## YJR098C (Uncharacterized protein YJR098C), Saccharomyces cerevisiae

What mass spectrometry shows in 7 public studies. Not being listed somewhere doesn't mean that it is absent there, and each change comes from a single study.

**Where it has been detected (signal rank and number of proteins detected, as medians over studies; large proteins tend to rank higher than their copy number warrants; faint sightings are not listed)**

• cultured cells [rank 2700 of 4300 (3 studies, 2700 to 3500)]

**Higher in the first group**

• 2 h glycerol at 37°C vs glucose, wild type [Saccharomyces cerevisiae BY4741 cells]: 1.8× (n=4)

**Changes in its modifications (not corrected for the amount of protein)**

• S138 phosphorylation (P47139): heat shock vs exponential growth, both untreated [Saccharomyces cerevisiae cells grown in SD medium]: quantified only in exponential untreated (n=3)
• S138 phosphorylation (P47139): nitrogen starvation vs exponential growth, wild type [Saccharomyces cerevisiae wild-type cells grown in synthetic dextrose complete medium]: 1.6× higher (n=6)
• S173 phosphorylation (P47139): starvation vs exponential growth [Saccharomyces cerevisiae BY4741 cells]: 5.5× lower (n=2)
• S176 phosphorylation (P47139): starvation vs exponential growth [Saccharomyces cerevisiae BY4741 cells]: 5.1× lower (n=2)
• S483 phosphorylation (P47139): nitrogen starvation vs exponential growth, wild type [Saccharomyces cerevisiae wild-type cells grown in synthetic dextrose complete medium]: 3.3× lower (n=6)
• S486 phosphorylation (P47139): nitrogen starvation vs exponential growth, wild type [Saccharomyces cerevisiae wild-type cells grown in synthetic dextrose complete medium]: 3.1× lower (n=6)
• S60 phosphorylation (P47139): nitrogen starvation vs exponential growth, wild type [Saccharomyces cerevisiae wild-type cells grown in synthetic dextrose complete medium]: 1.9× lower (n=6)
• S60 phosphorylation (P47139): starvation vs exponential growth [Saccharomyces cerevisiae BY4741 cells]: 12× lower (n=2)
• S67 phosphorylation (P47139): starvation vs exponential growth [Saccharomyces cerevisiae BY4741 cells]: 3.4× lower (n=2)
• T51 phosphorylation (P47139): nitrogen starvation vs exponential growth, wild type [Saccharomyces cerevisiae wild-type cells grown in synthetic dextrose complete medium]: 2.1× lower (n=6)